PE P-16:1_20:4

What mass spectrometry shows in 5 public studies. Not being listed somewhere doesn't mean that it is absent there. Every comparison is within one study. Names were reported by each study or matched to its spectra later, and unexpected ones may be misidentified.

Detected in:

* 17CM98 cells (Canis lupus familiaris) — 1 study
* Abram cells (Canis lupus familiaris) — 1 study
* Angus cells (Canis lupus familiaris) — 1 study
* Bliley cells (Canis lupus familiaris) — 1 study
* C2 cells (Canis lupus familiaris) — 1 study
* CML10C2 cells (Canis lupus familiaris) — 1 study
* CML6M cells (Canis lupus familiaris) — 1 study
* CMT12 cells (Canis lupus familiaris) — 1 study
* CMT27 cells (Canis lupus familiaris) — 1 study
* CTAC cells (Canis lupus familiaris) — 1 study
* Cindy-HSA cells (Canis lupus familiaris) — 1 study
* D17 cells (Canis lupus familiaris) — 1 study
* DH82 cells (Canis lupus familiaris) — 1 study
* Den-HSA cells (Canis lupus familiaris) — 1 study
* Gracie cells (Canis lupus familiaris) — 1 study
* HMPOS cells (Canis lupus familiaris) — 1 study
* Jones cells (Canis lupus familiaris) — 1 study
* Kinsey cells (Canis lupus familiaris) — 1 study
* McKinley cells (Canis lupus familiaris) — 1 study
* Moresco cells (Canis lupus familiaris) — 1 study
* OS24 cells (Canis lupus familiaris) — 1 study
* OSA8 cells (Canis lupus familiaris) — 1 study
* PARKS cells (Canis lupus familiaris) — 1 study
* SB cells (Canis lupus familiaris) — 1 study
* STSA-1 cells (Canis lupus familiaris) — 1 study
* Tyler1 cells (Canis lupus familiaris) — 1 study
* Tyler2 cells (Canis lupus familiaris) — 1 study
* Yamane cells (Canis lupus familiaris) — 1 study
* subcutaneous adipose tissue (Homo sapiens) — 1 study
* visceral adipose tissue (Homo sapiens) — 1 study
* MIA PaCa-2 cells (Homo sapiens) — 1 study
* lung (Mus musculus) — 1 study
* bone marrow-derived macrophages (Mus musculus) — 1 study

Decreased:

* hippuric acid pre-treatment vs none, both stimulated with LPS plus IFNγ, in bone marrow-derived macrophages from mice: 1.5x (n=4)